**Os02g0761900 – 4-hydroxy-4-methyl-2-oxoglutarate aldolase in Oryza sativa**

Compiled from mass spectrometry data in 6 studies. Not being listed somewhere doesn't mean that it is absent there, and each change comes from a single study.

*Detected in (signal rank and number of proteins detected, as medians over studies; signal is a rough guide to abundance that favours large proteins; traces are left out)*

- seed  no. 390 of 6000 (1 study)
- leaf  no. 660 of 7500 (3 studies, 240 to 2100)
- shoot  no. 730 of 4300 (1 study)
- shoot (Oryza sativa with Rhizoctonia solani)  no. 730 of 4300 (1 study)
- seedling  no. 990 of 4200 (1 study)
- cultured cells  no. 720 of 1900 (1 study)

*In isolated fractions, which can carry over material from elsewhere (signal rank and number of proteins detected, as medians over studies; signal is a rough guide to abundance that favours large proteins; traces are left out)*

- shoot, extracellular vesicles (Oryza sativa with Rhizoctonia solani)  no. 820 of 3300 (1 study)
- shoot, extracellular vesicles  no. 930 of 3900 (1 study)